**Equus caballus TALDO1 – Transaldolase**

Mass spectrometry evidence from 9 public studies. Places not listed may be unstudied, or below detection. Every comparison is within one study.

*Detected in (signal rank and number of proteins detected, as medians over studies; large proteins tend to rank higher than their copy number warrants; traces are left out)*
• endometrium	no. 38 of 2000 (1 study)
• superficial digital flexor tendon	no. 180 of 4600 (1 study)
• common digital extensor tendon	no. 180 of 3800 (1 study)
• articular cartilage	no. 170 of 3000 (1 study)
• deep digital flexor tendon	no. 200 of 3900 (1 study)
• right atrium	no. 280 of 3900 (2 studies, 160 to 400)
• left atrium	no. 250 of 3100 (3 studies, 160 to 470)
• left ventricle	no. 350 of 3600 (2 studies, 180 to 520)
• right ventricle	no. 440 of 4600 (1 study)
• yolk sac fluid	no. 190 of 660 (1 study)
• myofibroblasts	no. 740 of 3200 (1 study)
• dental pulp	no. 460 of 880 (1 study)